Title: Ids Iduronate 2-sulfatase, Rattus norvegicus [F1LLW8]

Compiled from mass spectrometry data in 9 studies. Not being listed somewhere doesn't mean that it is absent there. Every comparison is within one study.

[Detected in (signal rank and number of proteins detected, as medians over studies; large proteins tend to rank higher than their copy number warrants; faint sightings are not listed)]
  PC12 cells: #2600 of 3900 (1 study)
  bone marrow mesenchymal stromal cells: #3900 of 7300 (1 study)
  cultured neuronal cells: #3800 of 6300 (1 study)
  INS-1E cells: #5700 of 10000 (1 study)
  spinal cord: #4800 of 7100 (1 study)

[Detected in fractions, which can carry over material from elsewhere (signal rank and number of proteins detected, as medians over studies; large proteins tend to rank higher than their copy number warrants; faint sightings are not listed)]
  cultured neuronal cells, culture medium: #850 of 2900 (1 study)

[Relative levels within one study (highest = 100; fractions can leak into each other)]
  tumor cell spheroids 100, microvascular fragment spheroids 43, angiotumoroids 25

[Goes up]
  membrane-enriched fraction of rat L6 myoblast cell line differentiated into myotubes; 3 days of differentiation vs undifferentiated myoblasts: 1.6-fold (n=3)
  membrane-enriched fraction of rat L6 myoblast cell line differentiated into myotubes; 7-day myotubes vs undifferentiated myoblasts: 1.5-fold (n=3)

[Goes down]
  angiotumoroids of primary rat breast tumor cells co-cultured with adipose-derived microvascular fragments in low-attachment culture vs spheroids of primary rat breast tumor cells grown in low-attachment culture; angiotumoroid (tumor cells plus microvascular fragments) vs tumor cell spheroid: 4-fold (n=4)
  angiotumoroids of primary rat breast tumor cells co-cultured with adipose-derived microvascular fragments in low-attachment culture vs spheroids of rat adipose-derived microvascular fragments grown in low-attachment culture; angiotumoroid (tumor cells plus microvascular fragments) vs microvascular fragment spheroid: 1.7-fold (n=4)
  rat INS-1E insulinoma cells; thapsigargin 200 nM (16 h) vs untreated: 1.7-fold (n=2)
  rat INS-1E insulinoma cells; thapsigargin 200 nM (24 h) vs untreated: 1.7-fold (n=2)

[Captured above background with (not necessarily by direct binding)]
  streptavidin pull-downs of pacSph-labelled sphingolipid-protein complexes from Sgpl1-knockout rat Ins1E cells; UV crosslinking vs no UV, after pacSph labelling: 5.2-fold (n=4, technical repeats)

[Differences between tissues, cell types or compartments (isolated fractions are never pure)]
  Rattus norvegicus INS-1E cells; cytoplasm vs total lysate: 11-fold lower (n=3)
  Rattus norvegicus INS-1E cells; membrane fraction vs total lysate: 1.8-fold higher (n=3)